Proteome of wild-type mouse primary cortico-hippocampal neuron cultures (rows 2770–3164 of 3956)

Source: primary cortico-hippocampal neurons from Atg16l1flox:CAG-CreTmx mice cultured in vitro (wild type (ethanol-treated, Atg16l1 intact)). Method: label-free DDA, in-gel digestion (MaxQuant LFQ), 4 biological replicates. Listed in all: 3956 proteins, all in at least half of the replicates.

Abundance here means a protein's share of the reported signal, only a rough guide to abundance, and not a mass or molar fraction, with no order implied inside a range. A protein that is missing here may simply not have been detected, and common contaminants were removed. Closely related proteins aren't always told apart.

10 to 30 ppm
Abhd10
Abhd16a
Ablim2
Abracl
Abraxas2
Acot2
Acsf3
Acyp2
Adhfe1
Adi1
Agpat5
Akap1
Akt2
Aktip
Amdhd2
Anapc1
Ankmy2
Ankrd17
Ankrd28
Apbb1
Aplp2
Appl2
Araf
Arfgap1
Arglu1
Arhgap21
Arhgdib
Armt1
Atg7
Atl2
Atrx
B3glct
Babam2
Bag2
Bag5
Bcs1l
Btbd8
Cacnb1
Camsap1
Camsap3
Capn5
Cbx1
Cc2d1a
Ccdc90b
Ccz1
Cd180
Cd99l2
Cdc42ep4
Cdkn1b
Cdkn2aip
Celsr2
Cfap418
Cfdp1
Chmp3
Chmp7
Ciao1
Ckm
Clcc1
Clcn4
Clstn1
Clvs1
Clybl
Cmtm5
Cnn2
Cntf
Commd2
Coq9
Cpne4
Cpne8
Cpq
Creg1
Cryzl2
Csad
Csdc2
Cyp20a1
Cyp46a1
Cyth2
Dab2ip
Dad1
Dctn6
Dcun1d1
Ddr1
Dek
Dennd10
Dgkh
Dgki
Dhcr24
Dhx36
Diaph1
Dnaja4
Dnajc10
Dnajc24
Dner
Dnmt3a
Dock3
Dpp10
Eefsec
Egfr
Eif2b1
Eif2b5
Elac2
Emc3
Epb41l5
Epha5
Eps15
Erap1
Erbin
Erlec1
Esyt2
Evi5l
F3
Fam136a
Fam169a
Fam98a
Fat1
Fbxo22
Fgf13
Fkbp10
Fkbp15
Fkbp9
Flad1
Frrs1l
Fxn
Gabra3
Gabrg2
Gak
Galk2
Galnt2
Gatad2b
Gbp2
Gcat
Gcsh
Get4
Gga1
Gga3
Gid8
Gigyf2
Gipc1
Git2
Gla
Glmn
Gltp
Glyr1
Gng7
Golgb1
Golph3
Gprc5b
Gpx7
Gpx8
Grm5
Gstm6
Gstm7
Gstz1
Gys1
H2-K1/H2-D1
Hars2
Hectd3
Herc4
Hm13
Homer2
Hpcal4
Hs2st1
Hsd17b7
Hsd17b8
Ilkap
Ipo11
Irgm1
Iscu
Islr
Islr2
Itgb8
Jup
Kbtbd11
Kdsr
Kit
Kpna1
Lactb
Letmd1
Lgi1
Lman2l
Lmbrd1
Lmtk3
Lpp
Lrrc7
Lrrc8a
Lsm14a
Luc7l
Lypla1
Lyz2
Macrod2
Maob
Mcee
Mcfd2
Me3
Meis2/Meis1/Meis3
Mien1
Mink1
Mllt11
Mmgt1
Mospd2
Mrpl11
Mrpl15
Mrpl22
Mrpl28
Mrpl40
Mrpl44
Mrpl45
Mrpl46
Mrpl47
Mrpl9
Mrps10
Mrps22
Mrps31
Mrps9
Msra
Mtfr1l
Mtmr7
Mvp
Mycbp
Myl12a
Myo1e
Naa35
Ndufaf1
Ndufaf7
Nenf
Nhlrc2
Nlgn2
Nsg1
Nsun2
Nubp1
Nup160
Nwd2
Nxn
Oscp1
Ostf1
Pak1ip1
Pals1
Papss1
Pbdc1
Pcdh7
Pck2
Pcna
Pcp4l1
Pdcd4
Pde12
Pef1
Pex14
Pgghg
Phactr1
Pi4k2a
Pigt
Pir
Pitpnm2
Pkn1
Plrg1
Pm20d1
Poldip2
Poldip3
Polr2b
Ppm1b
Ppp1r12c
Ppp1r14b
Ppp1r8
Prcp
Prmt8
Prpf6
Psmd10
Ptk2
Ptp4a2
Ptprf
Ptprj
Pxn
Rab33b
Rab39b
Rab8b
Rabggtb
Rabif
Ralb
Ralgapa1
Rbm17
Rbm25
Reep1
Rexo2
Rgn
Rhoc
Rigi
Rmdn1
Rmdn3
Rnf13
Rpap3
Rpe
Rprd1b
Rras
Rwdd1
Sap18
Scamp5
Scg3
Scrn3
Scyl1
Serpinb9
Sf3b6
Sh2b1
Shoc2
Sik3
Slc12a9
Slc25a51
Slc2a3
Slc30a1
Slc39a6
Slc44a2
Slk
Snrpa1
Snx18
Son
Sphkap
Sqor
Srp14
Srpk1
Stau1
Stau2
Stk39
Ston2
Stx16
Stxbp3
Stxbp5l
Stxbp6
Sugp2
Synm
Tacc2
Tanc2
Taok2
Tapbp
Tbc1d10b
Tbc1d13
Tbl2
Tbrg4
Tcf25
Tecpr1
Tex264
Tfam
Them4
Thumpd1
Thyn1
Timm10b
Tmco1
Tmem106b
Tmem11
Tmem181a
Tmem33
Tmsb15l
Tmtc3
Tnr
Tpmt
Traf3
Trappc2l
Trappc4
Trappc5
Trappc6b
Trim25
Trmu
Tsr2
Tubg1/Tubg2
Ube2r2
Ube4a
Ubl4a
Ubtf
Ubxn6
Ubxn7
Ufsp2
Umps
Unc13a
Urod
Uros
Vamp3
Vamp4
Vamp7
Vangl2
Vcam1
Vipas39
Vmp1
Vps13a
Vps26c
Vps33a
Vps33b
Vps37c
Vps41
Wdr5
Wdr54
Wfs1
Wipi2
Yme1l1
Ythdf1
Zc3h7b
Zer1
Znf428